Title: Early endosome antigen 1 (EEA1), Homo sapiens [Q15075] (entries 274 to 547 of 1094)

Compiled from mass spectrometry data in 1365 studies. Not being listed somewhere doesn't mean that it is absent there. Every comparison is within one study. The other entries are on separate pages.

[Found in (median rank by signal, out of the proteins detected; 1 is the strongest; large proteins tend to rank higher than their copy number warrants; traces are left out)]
* carotid atherosclerotic plaque [rank 590 of 3000 (2 studies, 250 to 940)]
* H226 cells [rank 600 of 3100 (1 study)]
* U-87 MG cells [rank 930 of 7400 (3 studies, 620 to 2900)]
* head and neck squamous cell carcinoma tumor [rank 1000 of 9200 (1 study)]
* ME-1 cells [rank 830 of 5800 (1 study)]
* SaOS-2 cells [rank 820 of 5400 (2 studies, 520 to 1100)]
* ACH-3P cells [rank 570 of 2600 (1 study)]
* MKN45 cells [rank 550 of 2400 (1 study)]
* OCI-AML2 cells [rank 810 of 5200 (2 studies, 720 to 910)]
* pancreatic tumor stroma [rank 500 of 1900 (1 study)]
* SD-1 cells [rank 860 of 5700 (1 study)]
* cartilage chondrocytes [rank 630 of 3100 (1 study)]
* SK-BR-3 cells [rank 850 of 5600 (3 studies, 340 to 1700)]
* ACHN cells [rank 660 of 3400 (1 study)]
* MDA-MB-231 cells [rank 750 of 4300 (38 studies, middle half 280 to 1200)]
* UPMM2 cells [rank 630 of 3000 (1 study)]
* coronary artery endothelial cells [rank 720 of 3900 (4 studies, 50 to 1200)]
* MIA PaCa-2 cells [rank 870 of 5600 (10 studies, middle half 410 to 1300)]
* T-ALL cells [rank 1000 of 7500 (1 study)]
* NB4 cells [rank 820 of 4900 (2 studies, 620 to 1000)]
* ovarian tumor [rank 1000 of 7300 (3 studies, 460 to 2500)]
* esophagus [rank 690 of 3400 (5 studies, 220 to 2500)]
* lymphoblastoid cells [rank 710 of 3600 (2 studies, 350 to 1100)]
* DKFZ-BT66 cells [rank 890 of 5700 (1 study)]
* left atrial appendage [rank 550 of 2200 (1 study)]
* pancreatic stellate cells [rank 610 of 2600 (2 studies, 540 to 680)]
* differentiated neural progenitor cells [rank 910 of 5900 (1 study)]
* colon submucosa/wall [rank 650 of 3000 (1 study)]
* UT-7 cells [rank 910 of 5900 (1 study)]
* SIG-M5 cells [rank 910 of 5800 (1 study)]
* glomerulus [rank 510 of 1800 (5 studies, 220 to 960)]
* placental villi [rank 680 of 3200 (1 study)]
* placenta [rank 480 of 1600 (1 study)]
* SK-HEP-1 cells [rank 720 of 3600 (1 study)]
* visceral adipose tissue [rank 570 of 2300 (3 studies, 520 to 740)]
* stem cell-derived cerebral organoids [rank 900 of 5600 (1 study)]
* uterine fluid [rank 600 of 2400 (1 study)]
* epidermis [rank 580 of 2300 (3 studies, 320 to 1800)]
* A375 cells [rank 930 of 5800 (15 studies, middle half 570 to 1600)]
* CHLA-266 cells [rank 640 of 2700 (1 study)]
* breast [rank 800 of 4200 (4 studies, 620 to 1700)]
* SET-2 cells [rank 950 of 5900 (1 study)]
* HaCaT cells [rank 940 of 5800 (5 studies, 240 to 1800)]
* midbrain organoids [rank 820 of 4400 (2 studies, 95 to 1500)]
* Expi293F cells [rank 730 of 3400 (1 study)]
* Huh7 xenograft tumor (Homo sapiens with Mus musculus) [rank 830 of 4400 (1 study)]
* HPAC cells [rank 980 of 6100 (1 study)]
* ECRF24 cells [rank 730 of 3300 (1 study)]
* organotypic epidermis [rank 1000 of 6700 (1 study)]
* monocyte-derived dendritic cells [rank 590 of 2100 (1 study)]
* soleus muscle [rank 880 of 4700 (2 studies, 630 to 1100)]
* glioma stem cells [rank 1100 of 7000 (3 studies, 790 to 1800)]
* dermal interstitial fluid [rank 460 of 1300 (1 study)]
* blood platelets [rank 780 of 3700 (2 studies, 150 to 1400)]
* skin [rank 760 of 3400 (11 studies, middle half 480 to 1000)]
* THP-1 macrophages [rank 910 of 4800 (8 studies, middle half 610 to 1400)]
* Flp-In T-REx 293 cells [rank 1200 of 8300 (1 study)]
* RPTEC/TERT1 cells [rank 760 of 3300 (2 studies, 620 to 890)]
* endothelial colony forming cells [rank 1200 of 8300 (1 study)]
* cultured cancer cells [rank 1200 of 8300 (1 study)]
* metastatic pancreatic ductal adenocarcinoma tumor [rank 1100 of 7000 (1 study)]
* HBEC3-KT cells [rank 900 of 4600 (1 study)]
* enteroids [rank 1100 of 6300 (1 study)]
* HepG2 cells [rank 1000 of 6000 (20 studies, middle half 560 to 1600)]
* ileum [rank 790 of 3500 (1 study)]
* RCC4 cells [rank 1100 of 6300 (1 study)]
* A431/CCKBR cells [rank 790 of 3500 (1 study)]
* BT40 cells [rank 910 of 4600 (1 study)]
* HAP1 cells [rank 1100 of 7000 (12 studies, middle half 470 to 1500)]
* hippocampal graft (Homo sapiens with Mus musculus) [rank 1200 of 7600 (1 study)]
* A549 cells (Homo sapiens with Influenza B virus) [rank 990 of 5300 (1 study)]
* MNT-1 cells [rank 1000 of 5800 (2 studies, 270 to 1800)]
* T47D cells [rank 890 of 4300 (8 studies, middle half 170 to 1400)]
* BT-474 cells [rank 1000 of 5800 (4 studies, 370 to 2400)]
* PL-21 cells [rank 1000 of 5700 (1 study)]
* cultured adipocytes [rank 1100 of 6000 (1 study)]
* hTERT-BJ-5ta fibroblasts [rank 670 of 2300 (1 study)]
* KG-1a cells [rank 1100 of 6000 (1 study)]
* A549 cells (Homo sapiens with Human adenovirus C serotype 5) [rank 1000 of 5600 (1 study)]
* embryonic stem cells [rank 1200 of 7100 (6 studies, 480 to 2000)]
* microglia [rank 1200 of 7200 (1 study)]
* SNU-387 cells [rank 1100 of 6300 (2 studies, 660 to 1600)]
* outer foreskin [rank 350 of 600 (1 study)]
* bronchial epithelial cells [rank 860 of 3700 (3 studies, 320 to 1900)]
* JHOC-5 cells [rank 1200 of 6900 (2 studies, 1100 to 1200)]
* aortic smooth muscle cells [rank 1000 of 5300 (1 study)]
* A549 cells (Homo sapiens with Influenza A virus) [rank 1200 of 7100 (4 studies, 950 to 2200)]
* anterior lens capsule [rank 1100 of 5500 (1 study)]
* kidney tubules [rank 1000 of 5000 (1 study)]
* epidermis of skin equivalent [rank 880 of 3700 (1 study)]
* inner foreskin [rank 350 of 580 (1 study)]
* esophageal epithelium [rank 730 of 2500 (1 study)]
* 293T cells [rank 1100 of 5400 (2 studies, 880 to 1300)]
* ovarian carcinoma [rank 970 of 4400 (1 study)]
* Huh7 cells [rank 1200 of 7000 (12 studies, middle half 570 to 1800)]
* OECM-1 cells [rank 1200 of 6700 (1 study)]
* LM3 cells [rank 1100 of 5300 (1 study)]
* cerebellar cortex [rank 570 of 1500 (1 study)]
* myoblasts [rank 760 of 2700 (2 studies, 410 to 1100)]
* ERα-CALUX cells [rank 1000 of 4700 (1 study)]
* glioblastoma [rank 880 of 3400 (8 studies, middle half 620 to 1300)]
* 2102Ep cells [rank 850 of 3200 (1 study)]
* prefrontal cortex [rank 610 of 1600 (3 studies, 130 to 630)]
* SK-MEL-147 cells [rank 1300 of 8000 (1 study)]
* CHME3 cells [rank 930 of 3800 (1 study)]
* Huh1 cells [rank 1200 of 5900 (2 studies, 320 to 2000)]
* KGN cells [rank 970 of 4100 (3 studies, 530 to 1100)]
* DLD-1 cells [rank 940 of 3800 (9 studies, middle half 700 to 1500)]
* bone marrow mesenchymal progenitor cells [rank 900 of 3500 (1 study)]
* naive T cells [rank 1100 of 5400 (1 study)]
* HPDE cells [rank 770 of 2500 (1 study)]
* interventricular septum [rank 1100 of 5400 (1 study)]
* kidney cortex [rank 1100 of 4600 (2 studies, 570 to 1500)]
* iPSC-derived microglia [rank 1100 of 4800 (4 studies, 210 to 1800)]
* subcutaneous adipose tissue [rank 860 of 3100 (4 studies, 540 to 990)]
* KG-1 cells [rank 1200 of 6000 (1 study)]
* infrarenal aorta [rank 760 of 2300 (1 study)]
* frontal cortex [rank 930 of 3500 (6 studies, 400 to 1900)]
* ES-2 cells [rank 1100 of 4800 (1 study)]
* induced hepatocytes [rank 1200 of 5900 (1 study)]
* monocytes [rank 930 of 3400 (2 studies, 770 to 1100)]
* A549 cells [rank 1200 of 6200 (30 studies, middle half 610 to 2300)]
* epidermal keratinocytes [rank 940 of 3400 (2 studies, 280 to 1600)]
* U937 cells [rank 1200 of 5400 (6 studies, 240 to 2400)]
* OMM2.5 cells [rank 930 of 3400 (1 study)]
* bone marrow plasma cells [rank 1100 of 4900 (2 studies, 250 to 2000)]
* RD cells [rank 1400 of 7700 (2 studies, 1300 to 1600)]
* MCF-7 cells [rank 1100 of 4600 (30 studies, middle half 530 to 1800)]
* motor cortex [rank 900 of 3000 (1 study)]
* RPE1 cells [rank 1000 of 3800 (4 studies, 230 to 1600)]
* SW620 cells [rank 1300 of 6700 (4 studies, 270 to 2500)]
* Flp-In 293 cells [rank 1400 of 7700 (1 study)]
* pancreatic tumor epithelium [rank 930 of 3200 (1 study)]
* H4 cells [rank 1200 of 5100 (1 study)]
* cytotrophoblast progenitor cells [rank 900 of 2900 (1 study)]
* T-REx-293 cells [rank 1400 of 7100 (2 studies, 660 to 2100)]
* PLB-985 cells [rank 1300 of 5900 (1 study)]
* KM12 cells [rank 1100 of 4300 (1 study)]
* RMG-1 cells [rank 850 of 2500 (1 study)]
* iPSC-derived cardiac cells [rank 1400 of 6800 (1 study)]
* monocyte-derived mature dendritic cells (Homo sapiens with Human alphaherpesvirus 2) [rank 1100 of 3900 (1 study)]
* tear fluid [rank 960 of 3200 (2 studies, 690 to 1200)]
* A673 cells [rank 1300 of 5900 (2 studies, 950 to 1700)]
* BT-20 cells [rank 1300 of 6000 (2 studies, 330 to 2300)]
* hippocampus [rank 1100 of 4100 (4 studies, 320 to 2300)]
* OVCAR-8 cells [rank 1400 of 6300 (2 studies, 510 to 2200)]
* THP-1 cells [rank 1200 of 4800 (17 studies, middle half 1100 to 1900)]
* Calu-3 cells (Homo sapiens with Severe acute respiratory syndrome coronavirus 2) [rank 1500 of 7400 (4 studies, 230 to 3000)]
* memory T cells [rank 1300 of 5500 (1 study)]
* H1792 cells [rank 920 of 2900 (1 study)]
* coronary artery [rank 510 of 880 (1 study)]
* left ventricle [rank 1200 of 5000 (5 studies, 690 to 2200)]
* stem cell-derived cardiomyocyte aggregates [rank 1100 of 4000 (1 study)]
* articular chondrocytes [rank 1500 of 7200 (1 study)]
* aortic valve [rank 1100 of 3800 (1 study)]
* skull [rank 1100 of 4200 (2 studies, 240 to 2000)]
* inner annulus fibrosus [rank 540 of 970 (1 study)]
* colon [rank 1200 of 4300 (8 studies, middle half 960 to 1400)]
* cholangiocytes [rank 1500 of 7500 (1 study)]
* DAOY cells [rank 1300 of 5900 (2 studies, 680 to 2000)]
* skin organoid epidermis [rank 1500 of 7100 (1 study)]
* lung [rank 1000 of 3400 (9 studies, middle half 620 to 1200)]
* NB1 cells [rank 1600 of 8300 (2 studies, 270 to 3000)]
* skeletal muscle [rank 990 of 3200 (7 studies, 380 to 2700)]
* intestinal epithelial cell monolayers [rank 1300 of 5500 (1 study)]
* bone marrow leukemic blasts [rank 820 of 2200 (1 study)]
* WaGa cells (Homo sapiens with Merkel cell polyomavirus) [rank 1100 of 4200 (1 study)]
* Caki-1 cells [rank 1000 of 3400 (1 study)]
* WM-266-4 cells [rank 880 of 2500 (1 study)]
* SK-N-BE(2) cells (Homo sapiens with Human alphaherpesvirus 3) [rank 1300 of 5600 (1 study)]
* MCF10A cells [rank 1300 of 5600 (9 studies, middle half 1000 to 1700)]
* paraganglioma [rank 1100 of 3500 (1 study)]
* BxPC-3 cells [rank 1000 of 3400 (2 studies)]
* mature scar [rank 680 of 1400 (1 study)]
* HEK293 Flp-In cells [rank 1700 of 8400 (1 study)]
* adipose-derived stem cells [rank 1000 of 3100 (1 study)]
* medulla oblongata [rank 980 of 2900 (1 study)]
* U2OS cells [rank 1300 of 5200 (18 studies, middle half 860 to 1900)]
* HCT116 cells [rank 1400 of 5700 (29 studies, middle half 990 to 2400)]
* monocyte-derived macrophages [rank 1200 of 4300 (9 studies, middle half 430 to 1500)]
* limbal epithelial stem cells [rank 1200 of 4100 (1 study)]
* cardiac organoids [rank 1300 of 5200 (2 studies, 260 to 2400)]
* dermal microvascular endothelial cells [rank 1500 of 6700 (2 studies, 110 to 2900)]
* RH36 cells [rank 1200 of 4300 (1 study)]
* THP-1 cells (Homo sapiens with Mycobacterium marinum) [rank 1000 of 3100 (1 study)]
* monocyte-derived mature dendritic cells [rank 1200 of 3900 (1 study)]
* MFM223 and MDA-MB-231 cells [rank 1500 of 6900 (1 study)]
* adipocytes [rank 1100 of 3700 (2 studies, 260 to 2000)]
* HCC1937 cells [rank 1200 of 4100 (1 study)]
* iPSC-derived macrophages [rank 1300 of 4500 (4 studies, 550 to 1400)]
* honeycomb cyst airway [rank 1100 of 3500 (1 study)]
* SEM cells [rank 1700 of 8100 (1 study)]
* NUGC cells [rank 890 of 2200 (1 study)]
* macrophages [rank 1100 of 3600 (2 studies, 400 to 1900)]
* CD4+CCR6+ T cells [rank 1300 of 5000 (1 study)]
* iPSC-derived cortical neurons [rank 1400 of 5500 (2 studies, 220 to 2600)]
* sperm [rank 1300 of 5000 (5 studies, 230 to 3800)]
* lung tumor [rank 1400 of 5700 (4 studies, 300 to 3100)]
* T24 cells [rank 1300 of 4400 (4 studies, 120 to 1500)]
* C-28/I2 cells [rank 1200 of 3800 (1 study)]
* MDA-MB-435 cells [rank 860 of 2000 (1 study)]
* THP-1 cells (Homo sapiens with Semliki Forest virus) [rank 1300 of 4900 (1 study)]
* epithelium overlying fibroblastic foci [rank 960 of 2500 (1 study)]
* iPSC-derived endothelial cells [rank 1600 of 6700 (1 study)]
* metastatic tumor [rank 880 of 2100 (1 study)]
* peripheral blood AML blasts [rank 1400 of 5500 (1 study)]
* cardiac fibroblasts [rank 1100 of 3200 (2 studies, 630 to 1500)]
* glomeruli [rank 1200 of 3800 (2 studies, 970 to 1400)]
* cerebral organoids [rank 1500 of 5700 (8 studies, middle half 950 to 2200)]
* cerebral cortex [rank 1400 of 5500 (5 studies, 420 to 2700)]
* heart left ventricle [rank 1100 of 3100 (5 studies, 220 to 1900)]
* HSMM-C3 cells [rank 1200 of 4100 (1 study)]
* MOLT-4 cells [rank 1400 of 5600 (2 studies, 840 to 2100)]
* induced regulatory T cells [rank 1100 of 3500 (1 study)]
* PSN1 cells [rank 1800 of 8900 (1 study)]
* SW48 cells [rank 1100 of 3400 (1 study)]
* colorectal tumor [rank 1400 of 5100 (4 studies, 580 to 2000)]
* EBC-1 cells [rank 1400 of 5000 (2 studies, 260 to 2500)]
* induced neurons [rank 1500 of 5900 (5 studies, 600 to 2900)]
* HCT-15 cells [rank 1500 of 5900 (2 studies, 690 to 2400)]
* UMRC-2 cells [rank 980 of 2400 (1 study)]
* LNCaP cells [rank 1400 of 5000 (8 studies, middle half 1000 to 2000)]
* temporal cortex [rank 1400 of 4800 (2 studies, 1300 to 1500)]
* SK-N-SH cells [rank 1200 of 3300 (1 study)]
* hCMEC/D3 cells [rank 1500 of 5500 (2 studies, 660 to 2300)]
* breast tumor [rank 1200 of 3700 (6 studies, 980 to 2100)]
* HUVEC-CS cells [rank 1600 of 5900 (1 study)]
* HGEK-16 gingival keratinocytes (Homo sapiens with Aggregatibacter aphrophilus) [rank 1200 of 3300 (1 study)]
* SW1463 cells [rank 1900 of 8600 (1 study)]
* colon organoids [rank 1500 of 5400 (2 studies, 470 to 2500)]
* HEK293 cells [rank 1600 of 5900 (49 studies, middle half 940 to 2200)]
* keratinocytes [rank 1300 of 4100 (6 studies, 410 to 1700)]
* SK-MEL-239 cells [rank 1400 of 4700 (1 study)]
* PL45 cells [rank 1000 of 2500 (1 study)]
* Calu-3 cells [rank 1800 of 7400 (2 studies, 650 to 2900)]
* white matter [rank 1100 of 3100 (4 studies, 390 to 2300)]
* oral squamous cell carcinoma [rank 1400 of 4600 (1 study)]
* trophoblast stem cells [rank 1500 of 5200 (2 studies, 120 to 2800)]
* platelets [rank 1200 of 3500 (5 studies, 810 to 2100)]
* lung alveoli [rank 840 of 1700 (1 study)]
* HGEK-16 gingival keratinocytes [rank 1100 of 3100 (1 study)]
* SKM-1 cells [rank 1600 of 6000 (1 study)]
* CuFi-5 cells [rank 1200 of 3700 (1 study)]
* monocyte-derived mature dendritic cells (Homo sapiens with Human alphaherpesvirus 1) [rank 1300 of 3900 (1 study)]
* HGEK-16 gingival keratinocytes (Homo sapiens with Aggregatibacter aphrophilus with Aggregatibacter actinomycetemcomitans) [rank 1200 of 3300 (1 study)]
* SK-N-SH cells (Homo sapiens with Japanese encephalitis virus) [rank 1200 of 3200 (1 study)]
* HPAF-II cells [rank 1100 of 2700 (3 studies, 940 to 1400)]
* intestine [rank 1000 of 2400 (2 studies, 670 to 1400)]
* AsPC-1 cells [rank 1300 of 4000 (3 studies, 860 to 1700)]
* HMC3 cells [rank 1900 of 8100 (2 studies, 1700 to 2000)]
* A549-ACE2 cells (Homo sapiens with Severe acute respiratory syndrome coronavirus 2) [rank 1600 of 5700 (3 studies, 230 to 3300)]
* high-grade glioma [rank 1200 of 3500 (2 studies, 1000 to 1500)]
* A431 cells [rank 1700 of 6200 (4 studies, 870 to 2400)]
* SK-N-BE(2) cells [rank 1700 of 6600 (2 studies, 1500 to 1900)]
* neural progenitor cells [rank 1700 of 6500 (4 studies, 1300 to 2800)]
* cardiac microtissue [rank 1200 of 3300 (1 study)]
* HEK293T cells (Homo sapiens with Severe acute respiratory syndrome coronavirus 2) [rank 1500 of 5200 (1 study)]
* NCI-H1975 cells [rank 1900 of 7900 (1 study)]
* iPSC-derived dopaminergic neurons [rank 2000 of 8800 (1 study)]
* VM-Cub-1 cells [rank 1100 of 2400 (1 study)]
* MOLM-13 cells [rank 1600 of 5800 (3 studies, 840 to 2600)]
* neurons [rank 1600 of 5800 (1 study)]
* nasal epithelium ALI culture [rank 1400 of 4300 (1 study)]
* BLM cells [rank 1900 of 7700 (1 study)]
* olfactory neuroepithelial cells [rank 1200 of 2900 (1 study)]
* HEK293T cells [rank 1600 of 5400 (43 studies, middle half 900 to 2400)]
* pluripotent stem cell-derived neurons [rank 1400 of 4100 (1 study)]
* A549-ACE2 cells [rank 1600 of 5700 (3 studies, 220 to 3100)]
* Mast97 cells [rank 2000 of 8700 (1 study)]
* nasal epithelium ALI culture (Homo sapiens with Severe acute respiratory syndrome coronavirus 2) [rank 1400 of 4300 (1 study)]
* melanoma [rank 1900 of 7300 (3 studies, 260 to 2300)]
* brain [rank 1500 of 4500 (4 studies, 620 to 2400)]
* Burkitt lymphoma tumor [rank 1500 of 4900 (1 study)]
* liver [rank 1500 of 4800 (18 studies, middle half 850 to 2100)]